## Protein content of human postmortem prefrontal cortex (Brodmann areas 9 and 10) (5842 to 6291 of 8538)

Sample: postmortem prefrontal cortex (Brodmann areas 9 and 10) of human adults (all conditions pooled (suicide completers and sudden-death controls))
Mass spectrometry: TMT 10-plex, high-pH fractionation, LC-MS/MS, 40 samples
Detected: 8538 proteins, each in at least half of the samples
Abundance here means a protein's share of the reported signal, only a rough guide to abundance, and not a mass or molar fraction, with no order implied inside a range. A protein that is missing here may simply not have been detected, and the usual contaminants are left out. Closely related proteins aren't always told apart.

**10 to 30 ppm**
ABCC4 (ATP-binding cassette sub-family C member 4); ABI3 (ABI gene family member 3); ACTA1 (Actin, alpha skeletal muscle); ACVR1 (Activin receptor type-1); ADCY6 (Adenylate cyclase type 6); ADNP (Activity-dependent neuroprotector homeobox protein); AGO3 (Protein argonaute-3); ALG13 (UDP-N-acetylglucosamine transferase subunit ALG13); ALG9 (Alpha-1,2-mannosyltransferase ALG9); ANAPC10 (Anaphase-promoting complex subunit 10); ANKRD36C (Ankyrin repeat domain-containing protein 36C); ANKRD54 (Ankyrin repeat domain-containing protein 54); AP5M1 (AP-5 complex subunit mu-1); AP5Z1 (AP-5 complex subunit zeta-1); APBB1IP (Amyloid beta A4 precursor protein-binding family B member 1-interacting protein); ARFRP1 (ADP-ribosylation factor-related protein 1); ARG2 (Arginase-2, mitochondrial).
ARHGAP22 (Rho GTPase-activating protein 22); ARL6IP4 (ADP-ribosylation factor-like protein 6-interacting protein 4); ARMC9 (LisH domain-containing protein ARMC9); ATF2 (Cyclic AMP-dependent transcription factor ATF-2); ATG4B (Cysteine protease ATG4B); ATP11B (Phospholipid-transporting ATPase IF); AZI2 (5-azacytidine-induced protein 2); BAG4 (BAG family molecular chaperone regulator 4); BANF1 (Barrier-to-autointegration factor); BBS4 (BBSome complex member BBS4); BCL7A (B-cell CLL/lymphoma 7 protein family member A); BRINP3 (BMP/retinoic acid-inducible neural-specific protein 3); BTBD9 (BTB/POZ domain-containing protein 9); C1R (Complement C1r subcomponent); C2orf88 (Small membrane A-kinase anchor protein); C9 (Complement component C9); CACNA1I (Voltage-dependent T-type calcium channel subunit alpha-1I).
CBLN4 (Cerebellin-4); CCK (Cholecystokinin); CD109 (CD109 antigen); CD14 (Monocyte differentiation antigen CD14); CD276 (CD276 antigen); CDH5 (Cadherin-5); CDK9 (Cyclin-dependent kinase 9); CELF6 (CUGBP Elav-like family member 6); CEP290 (Centrosomal protein of 290 kDa); CHCHD1 (Small ribosomal subunit protein mS37); CHPF2 (Chondroitin sulfate glucuronyltransferase); CHRNA4 (Neuronal acetylcholine receptor subunit alpha-4); CIRH1A (Cirhin); CLPTM1L (Lipid scramblase CLPTM1L); CMC1 (COX assembly mitochondrial protein homolog); CNIH2 (Protein cornichon homolog 2); CNOT2 (CCR4-NOT transcription complex subunit 2).
COMMD1 (COMM domain-containing protein 1); COX18 (COX18 protein); COX19 (Cytochrome c oxidase assembly protein COX19); CSPG5 (Chondroitin sulfate proteoglycan 5); CUTC (Copper homeostasis protein cutC homolog); CYB5A (Cytochrome b5); CYBRD1 (Plasma membrane ascorbate-dependent reductase CYBRD1); CYP27A1 (Sterol 26-hydroxylase, mitochondrial); D4S234E (DNA segment on chromosome 4 (Unique) 234 expressed sequence, isoform CRA_a); DAZAP1 (DAZ-associated protein 1); DCHS1 (Protocadherin-16); DDX50 (ATP-dependent RNA helicase DDX50); DEF8 (Differentially expressed in FDCP 8 homolog); DENND11 (DENN domain-containing protein 11); DENND4A (C-myc promoter-binding protein); DHX16 (Pre-mRNA-splicing factor ATP-dependent RNA helicase DHX16); DIDO1 (Death-inducer obliterator 1).
DISP2 (Protein dispatched homolog 2); DLC1 (Rho GTPase-activating protein 7); DPH5 (Diphthine methyl ester synthase); DUS2 (tRNA-dihydrouridine(20) synthase [NAD(P)+]-like); DUSP19 (Dual specificity protein phosphatase 19); DUSP22 (Dual specificity protein phosphatase 22); DVL3 (Segment polarity protein dishevelled homolog DVL-3); DYNLT1 (Dynein light chain Tctex-type 1); DYNLT3 (Dynein light chain Tctex-type 3); EIF2AK4 (eIF-2-alpha kinase GCN2); ELAC2 (Zinc phosphodiesterase ELAC protein 2); EMG1 (Ribosomal RNA small subunit methyltransferase NEP1); EP400 (E1A-binding protein p400); ERGIC2 (Endoplasmic reticulum-Golgi intermediate compartment protein 2); ETNPPL (Ethanolamine-phosphate phospho-lyase); F11R (Junctional adhesion molecule A); FAM135B (Protein FAM135B).
FAM40B (Family with sequence similarity 40, member B); FBLN7 (Fibulin-7); FBP1 (Fructose-1,6-bisphosphatase 1); FBXL15 (F-box/LRR-repeat protein 15); FMNL3 (Formin-like protein 3); FOXRED2 (FAD-dependent oxidoreductase domain-containing protein 2); GAMT (Guanidinoacetate N-methyltransferase); GLA (Alpha-galactosidase A); GMPR (GMP reductase 1); GNA15 (Guanine nucleotide-binding protein subunit alpha-15); GPAT4 (Glycerol-3-phosphate acyltransferase 4); GPATCH8 (G patch domain-containing protein 8); GSKIP (GSK3B-interacting protein); HDAC1 (Histone deacetylase 1); HELZ (Probable helicase with zinc finger domain); HEXD (Hexosaminidase D); HOGA1 (4-hydroxy-2-oxoglutarate aldolase, mitochondrial).
HRG (Histidine-rich glycoprotein); HS6ST3 (Heparan-sulfate 6-O-sulfotransferase 3); HSPA1L (Heat shock 70 kDa protein 1-like); HTR1A (5-hydroxytryptamine receptor 1A); HVCN1 (Voltage-gated hydrogen channel 1); ICAM1 (Intercellular adhesion molecule 1); IDS (Iduronate 2-sulfatase); IKBKB (Inhibitor of nuclear factor kappa-B kinase subunit beta); IMPDH1 (Inosine-5'-monophosphate dehydrogenase 1); IQCB1 (IQ calmodulin-binding motif-containing protein 1); ITPKB (Inositol-trisphosphate 3-kinase B); JPT1 (Jupiter microtubule associated homolog 1); KCNB2 (Potassium voltage-gated channel subfamily B member 2); KCNC1 (Voltage-gated potassium channel KCNC1); KCNJ9 (G protein-activated inward rectifier potassium channel 3); KIF13A (Kinesin-like protein KIF13A); KLHDC9 (Kelch domain-containing protein 9).
LAMTOR3 (Ragulator complex protein LAMTOR3); LCK (Tyrosine-protein kinase Lck); LIPA (Lysosomal acid lipase/cholesteryl ester hydrolase); LRRC4C (Leucine-rich repeat-containing protein 4C); LRRK1 (Leucine-rich repeat serine/threonine-protein kinase 1); LSM11 (U7 snRNA-associated Sm-like protein LSm11); LYRM2 (LYR motif-containing protein 2); MANBAL (Protein MANBAL); MARCHF5 (E3 ubiquitin-protein ligase MARCHF5); MBOAT2 (Membrane-bound glycerophospholipid O-acyltransferase 2); MDC1 (Mediator of DNA damage checkpoint protein 1); METTL3 (N(6)-adenosine-methyltransferase catalytic subunit METTL3); MFHAS1 (Malignant fibrous histiocytoma-amplified sequence 1); MFSD4A (Major facilitator superfamily domain-containing protein 4A); MICALL1 (MICAL-like protein 1); MIF4GD (MIF4G domain-containing protein); MLF1 (Myeloid leukemia factor 1).
MLLT1 (Protein ENL); MORC2 (ATPase MORC2); MOSPD1 (Motile sperm domain-containing protein 1); MPHOSPH10 (U3 small nucleolar ribonucleoprotein protein MPP10); MPHOSPH8 (M-phase phosphoprotein 8); MRPL16 (Large ribosomal subunit protein uL16m); MRPL54 (Large ribosomal subunit protein mL54); MSH6 (DNA mismatch repair protein Msh6); MTA3 (Metastasis-associated protein MTA3); MYH3 (Myosin-3); NAGA (Alpha-N-acetylgalactosaminidase); NBN (Nibrin); NCOR1 (Nuclear receptor corepressor 1); NELFB (Negative elongation factor B); NEXN (Nexilin); NFIX (Nuclear factor 1 X-type); NFX1 (Transcriptional repressor NF-X1).
NME1 (Nucleoside diphosphate kinase A); NOL7 (U3 small nucleolar RNA-associated protein NOL7); NOP2 (Probable 28S rRNA (cytosine(4447)-C(5))-methyltransferase); NPC2 (Epididymal secretory protein E1); NPR2 (Atrial natriuretic peptide receptor 2); NRSN2 (Neurensin-2); NTNG1 (Netrin-G1); NUBP2 (Cytosolic Fe-S cluster assembly factor NUBP2); NUDT6 (Nucleoside diphosphate-linked moiety X motif 6); NUP43 (Nucleoporin Nup43); OSGEPL1 (tRNA N6-adenosine threonylcarbamoyltransferase, mitochondrial); P2RY1 (P2Y purinoceptor 1); P4HTM (Transmembrane prolyl 4-hydroxylase); PANK1 (Pantothenate kinase 1); PAXX (Protein PAXX); PCBP3 (Poly(rC)-binding protein 3); PDCD2L (Programmed cell death protein 2-like).
PDCL3 (Phosducin-like protein 3); PDE4C (3',5'-cyclic-AMP phosphodiesterase 4C); PEX12 (Peroxisome assembly protein 12); PGGT1B (Geranylgeranyl transferase type-1 subunit beta); PIGO (GPI ethanolamine phosphate transferase 3, catalytic subunit); PIK3CD (Phosphatidylinositol 4,5-bisphosphate 3-kinase catalytic subunit delta isoform); PNMA8A (Paraneoplastic antigen-like protein 8A); PODXL2 (Podocalyxin-like protein 2); POFUT1 (GDP-fucose protein O-fucosyltransferase 1); POLDIP3 (Polymerase delta-interacting protein 3); POLR3C (DNA-directed RNA polymerase III subunit RPC3); PON1 (Serum paraoxonase/arylesterase 1); PPP1R1B (Protein phosphatase 1 regulatory subunit 1B); PRKCZ (Protein kinase C zeta type); PRPF38B (Pre-mRNA-splicing factor 38B); PSMB10 (Proteasome subunit beta type-10); PSMB8 (Proteasome subunit beta type-8).
PSME3 (Proteasome activator complex subunit 3); PSMG1 (Proteasome assembly chaperone 1); PSPH (Phosphoserine phosphatase); PTPRO (Receptor-type tyrosine-protein phosphatase O); PXN (Paxillin); QSOX1 (Sulfhydryl oxidase 1); RAB40B (Ras-related protein Rab-40B); RABAC1 (Prenylated Rab acceptor protein 1); RANBP10 (Ran-binding protein 10); RAPGEF1 (Rap guanine nucleotide exchange factor 1); RER1 (Protein RER1); RETREG1 (Reticulophagy regulator 1); RFC1 (Replication factor C subunit 1); RGS19 (Regulator of G-protein signaling 19); RLIG1 (RNA ligase 1); RNF114 (E3 ubiquitin-protein ligase RNF114); RNF126 (E3 ubiquitin-protein ligase RNF126).
RNF146 (E3 ubiquitin-protein ligase RNF146); RNF220 (E3 ubiquitin-protein ligase RNF220); RPS4Y1 (Small ribosomal subunit protein eS4, Y isoform 1); RPUSD4 (Pseudouridylate synthase RPUSD4, mitochondrial); RSBN1 (Lysine-specific demethylase 9); RSF1 (Remodeling and spacing factor 1); RTF2 (Replication termination factor 2); S100A16 (Protein S100-A16); SAMD4B (Protein Smaug homolog 2); SC5D (Lathosterol oxidase); SCAMP2 (Secretory carrier-associated membrane protein 2); SCAP (Sterol regulatory element-binding protein cleavage-activating protein); SDAD1 (Protein SDA1 homolog); SDC2 (Syndecan-2); SDK1 (Protein sidekick-1); SERINC5 (Serine incorporator 5); SHD (SH2 domain-containing adapter protein D).
SIDT2 (SID1 transmembrane family member 2); SLC19A1 (Folate transporter 1); SLC25A36 (Solute carrier family 25 member 36); SLC25A44 (Solute carrier family 25 member 44); SLC25A53 (Solute carrier family 25 member 53); SLC39A12 (Zinc transporter ZIP12); SLC39A14 (Metal cation symporter ZIP14); SLC45A1 (Proton-associated sugar transporter A); SLC5A3 (Sodium/myo-inositol cotransporter); SMARCD1 (SWI/SNF-related matrix-associated actin-dependent regulator of chromatin subfamily D member 1); SMUG1 (Single-strand selective monofunctional uracil DNA glycosylase); SOD3 (Extracellular superoxide dismutase [Cu-Zn]); SPATA33 (Spermatogenesis-associated protein 33); SRA1 (Steroid receptor RNA activator 1); SRGAP1 (SLIT-ROBO Rho GTPase-activating protein 1); SSH1 (Protein phosphatase Slingshot homolog 1); SSU72 (RNA polymerase II subunit A C-terminal domain phosphatase SSU72).
STARD3 (StAR-related lipid transfer protein 3); STAT2 (Signal transducer and activator of transcription 2); SUCO (SUN domain-containing ossification factor); SUGP1 (SURP and G-patch domain-containing protein 1); SURF6 (Surfeit locus protein 6); SYK (Tyrosine-protein kinase SYK); SYT6 (Synaptotagmin-6); SYTL5 (Synaptotagmin-like protein 5); SZRD1 (SUZ RNA-binding domain-containing); TADA3 (Transcriptional adapter 3); TBC1D22B (TBC1 domain family member 22B); TBC1D25 (TBC1 domain family member 25); TBC1D2B (TBC1 domain family member 2B); TDP2 (Tyrosyl-DNA phosphodiesterase 2); TFCP2 (Alpha-globin transcription factor CP2); TIA1 (Cytotoxic granule associated RNA binding protein TIA1); TIMM10B (Mitochondrial import inner membrane translocase subunit Tim10 B).
TLK1 (Serine/threonine-protein kinase tousled-like 1); TM6SF1 (Transmembrane 6 superfamily member 1); TMED5 (Transmembrane emp24 domain-containing protein 5); TMEM115 (Transmembrane protein 115); TMEM119 (Transmembrane protein 119); TMEM151A (Transmembrane protein 151A); TMEM177 (Transmembrane protein 177); TMEM185B (Transmembrane protein 185B); TMEM222 (Transmembrane protein 222); TMEM59L (Transmembrane protein 59-like); TMTC4 (Protein O-mannosyl-transferase TMTC4); TRIM21 (E3 ubiquitin-protein ligase TRIM21); TRIOBP (TRIO and F-actin-binding protein); TRPM2 (Transient receptor potential cation channel subfamily M member 2); TSC22D4 (TSC22 domain family protein 4); TSR2 (Pre-rRNA-processing protein TSR2 homolog); TTN (Titin).
TUBGCP4 (Gamma-tubulin complex component 4); UBE2A (Ubiquitin-conjugating enzyme E2 A); UBL3 (Ubiquitin-like protein 3); UBL5 (Ubiquitin-like protein 5); UBR2 (E3 ubiquitin-protein ligase UBR2); UNC5C (Netrin receptor UNC5C); UNC79 (Protein unc-79 homolog); URI1 (Unconventional prefoldin RPB5 interactor 1); VASN (Vasorin); WDR12 (Ribosome biogenesis protein WDR12); WDR33 (pre-mRNA 3' end processing protein WDR33); WDR46 (WD repeat-containing protein 46); XIAP (E3 ubiquitin-protein ligase XIAP); XKR7 (XK-related protein 7); XPR1 (Solute carrier family 53 member 1); YIPF3 (Protein YIPF3); ZFYVE16 (Zinc finger FYVE domain-containing protein 16).
ZNG1B (Zinc-regulated GTPase metalloprotein activator 1B); ZNRF2 (E3 ubiquitin-protein ligase ZNRF2).

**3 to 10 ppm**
AEBP1 (Adipocyte enhancer-binding protein 1); ALKBH5 (RNA demethylase ALKBH5); ALOX5AP (Arachidonate 5-lipoxygenase-activating protein); ANAPC5 (Anaphase-promoting complex subunit 5); ANKRD35 (Ankyrin repeat domain-containing protein 35); ANP32B (Acidic leucine-rich nuclear phosphoprotein 32 family member B); AP5B1 (AP-5 complex subunit beta-1); APTX (Aprataxin); ARHGEF1 (Rho guanine nucleotide exchange factor 1); ARHGEF40 (Rho guanine nucleotide exchange factor 40); ARIH2 (E3 ubiquitin-protein ligase ARIH2); ARRDC1 (Arrestin domain-containing protein 1); AVEN (Cell death regulator Aven); BCAR3 (Breast cancer anti-estrogen resistance protein 3); BOLA1 (BolA-like protein 1); BTBD10 (BTB/POZ domain-containing protein 10); C8orf82 (UPF0598 protein C8orf82); CAVIN3 (Caveolae-associated protein 3).
CCDC149 (Coiled-coil domain-containing protein 149); CCPG1 (Cell cycle progression protein 1); CEP131 (Centrosomal protein of 131 kDa); CERS4 (Ceramide synthase 4); CES2 (Cocaine esterase); CHCHD2 (Coiled-coil-helix-coiled-coil-helix domain-containing protein 2); CHCHD4 (Mitochondrial intermembrane space import and assembly protein 40); CLEC3B (Tetranectin); CNST (Consortin); CSNK1G1 (Casein kinase I isoform gamma-1); CSTF2 (Cleavage stimulation factor subunit 2); CTSL (Procathepsin L); CWC15 (Spliceosome-associated protein CWC15 homolog); DAP (Death-associated protein 1); DNAJC28 (DnaJ homolog subfamily C member 28); DUSP12 (Dual specificity protein phosphatase 12); DZIP3 (E3 ubiquitin-protein ligase DZIP3); EFEMP1 (EGF-containing fibulin-like extracellular matrix protein 1).
EIF5A2 (Eukaryotic translation initiation factor 5A-2); ELP4 (Elongation protein 4 homolog (S. cerevisiae), isoform CRA_b); EMC6 (ER membrane protein complex subunit 6); ERCC3 (General transcription and DNA repair factor IIH helicase/translocase subunit XPB); EXOSC7 (Exosome complex component RRP42); EXTL3 (Exostosin-like 3); FAM13C (Protein FAM13C); FBXL4 (F-box/LRR-repeat protein 4); FBXO42 (F-box only protein 42); FBXO9 (F-box only protein 9); FCHO2 (F-BAR domain only protein 2); GAR1 (H/ACA ribonucleoprotein complex subunit 1); GEMIN4 (Gem-associated protein 4); GRAMD1A (GRAM domain-containing protein 1A); GRIK5 (Glutamate receptor ionotropic, kainate 5); GTF3C3 (General transcription factor 3C polypeptide 3); GTF3C5 (General transcription factor 3C polypeptide 5); GYG2 (Glycogenin-2).
HDAC9 (Histone deacetylase 9); HLA-DRB1 (HLA class II histocompatibility antigen, DRB1 beta chain); IGFBP7 (Insulin-like growth factor-binding protein 7); INTS1 (Integrator complex subunit 1); IRF3 (Interferon regulatory factor 3); IRF9 (Interferon regulatory factor 9); ISY1 (Pre-mRNA-splicing factor ISY1 homolog); ITGA2 (Integrin alpha-2); ITGB1BP1 (Integrin beta-1-binding protein 1); KCNIP2 (A-type potassium channel modulatory protein KCNIP2); KCTD10 (BTB/POZ domain-containing adapter for CUL3-mediated RhoA degradation protein 3); KDM1B (Lysine-specific histone demethylase 2); KDM5C (Lysine-specific demethylase 5C); KTI12 (Protein KTI12 homolog); LACTB2 (Endoribonuclease LACTB2); LAMP2 (Lysosome-associated membrane glycoprotein 2); LLGL2 (LLGL scribble cell polarity complex component 2); LMBRD1 (Lysosomal cobalamin transport escort protein LMBD1).
LMOD1 (Leiomodin-1); LRWD1 (Leucine-rich repeat and WD repeat-containing protein 1); LXN (Latexin); MAGED1 (Melanoma-associated antigen D1); MALSU1 (Mitochondrial assembly of ribosomal large subunit protein 1); MAP2K5 (Dual specificity mitogen-activated protein kinase kinase 5); MEF2C (Myocyte-specific enhancer factor 2C); MPG (DNA-3-methyladenine glycosylase); MPO (Myeloperoxidase); MRPL32 (Large ribosomal subunit protein bL32m); MTHFS (5-formyltetrahydrofolate cyclo-ligase); MTIF3 (Translation initiation factor IF-3, mitochondrial); MYO5B (Unconventional myosin-Vb); MYT1L (Myelin transcription factor 1-like protein); N4BP3 (NEDD4-binding protein 3); NAA38 (N-alpha-acetyltransferase 38, NatC auxiliary subunit); NCBP2AS2 (Protein NCBP2AS2); NMNAT1 (Nicotinamide/nicotinic acid mononucleotide adenylyltransferase 1).
NOB1 (RNA-binding protein NOB1); NPRL2 (GATOR1 complex protein NPRL2); NR2F1 (COUP transcription factor 1); ORC3 (Origin recognition complex subunit 3); OTUD3 (OTU domain-containing protein 3); OTULIN (Ubiquitin thioesterase otulin); PARD3 (Partitioning defective 3 homolog); PARG (Poly(ADP-ribose) glycohydrolase); PATL1 (Protein PAT1 homolog 1); PDE8A (High affinity cAMP-specific and IBMX-insensitive 3',5'-cyclic phosphodiesterase 8A); PEX6 (Peroxisomal ATPase PEX6); PHLDA1 (Pleckstrin homology-like domain family A member 1); PPIE (Peptidyl-prolyl cis-trans isomerase E); PPIL4 (Peptidyl-prolyl cis-trans isomerase-like 4); PPTC7 (Protein phosphatase PTC7 homolog); PTAR1 (Protein prenyltransferase alpha subunit repeat-containing protein 1); PUM2 (Pumilio homolog 2); PUSL1 (tRNA pseudouridine synthase-like 1).
RAB27A (Ras-related protein Rab-27A); RAB36 (Ras-related protein Rab-36); REL (Proto-oncogene c-Rel); RIOX1 (Ribosomal oxygenase 1); RNF14 (E3 ubiquitin-protein ligase RNF14); RNF185 (E3 ubiquitin-protein ligase RNF185); RPL7L1 (Ribosomal protein uL30-like); SAMD12 (Sterile alpha motif domain-containing protein 12); SBNO1 (Protein strawberry notch homolog 1); SDCCAG8 (Serologically defined colon cancer antigen 8); SH3BP5 (SH3 domain-binding protein 5); SH3RF3 (E3 ubiquitin-protein ligase SH3RF3); SHISA6 (Protein shisa-6); SLC1A1 (Excitatory amino acid transporter 3); SLC23A2 (Solute carrier family 23 member 2); SLC25A29 (Mitochondrial basic amino acids transporter); SLC2A11 (Solute carrier family 2, facilitated glucose transporter member 11); SLC2A12 (Solute carrier family 2, facilitated glucose transporter member 12).
SLC33A1 (Acetyl-coenzyme A transporter 1); SLC35A4 (SLC35A4 upstream open reading frame protein); SLC9B2 (Sodium/hydrogen exchanger 9B2); SLU7 (Pre-mRNA-splicing factor SLU7); SMAP (Small acidic protein); SNRPC (U1 small nuclear ribonucleoprotein C); SSBP3 (Single-stranded DNA-binding protein 3); SSPN (Sarcospan); STAT4 (Signal transducer and activator of transcription 4); STK10 (Serine/threonine-protein kinase 10); SUSD5 (Sushi domain-containing protein 5); TANK (TRAF family member-associated NF-kappa-B activator); TBL3 (Transducin beta-like protein 3); TCEAL2 (Transcription elongation factor A protein-like 2); TFB2M (Dimethyladenosine transferase 2, mitochondrial); TMED1 (Transmembrane emp24 domain-containing protein 1); TMEM168 (Transmembrane protein 168); TRMT5 (tRNA (guanine(37)-N(1))-methyltransferase).
TTL (Tubulin--tyrosine ligase); TULP4 (Tubby-related protein 4); UBA7 (Ubiquitin-like modifier-activating enzyme 7); UBXN7 (UBX domain-containing protein 7); UNC119 (Protein unc-119 homolog A); UQCC4 (Ubiquinol-cytochrome c reductase complex assembly factor 4); UROD (Uroporphyrinogen decarboxylase); USP34 (Ubiquitin carboxyl-terminal hydrolase 34); USP46 (Ubiquitin carboxyl-terminal hydrolase 46); VKORC1 (Vitamin K epoxide reductase complex subunit 1); VPS72 (Vacuolar protein sorting-associated protein 72 homolog); WDR36 (WD repeat-containing protein 36); YIPF5 (Protein YIPF5); ZFAND2B (AN1-type zinc finger protein 2B); ZNF385A (Zinc finger protein 385A).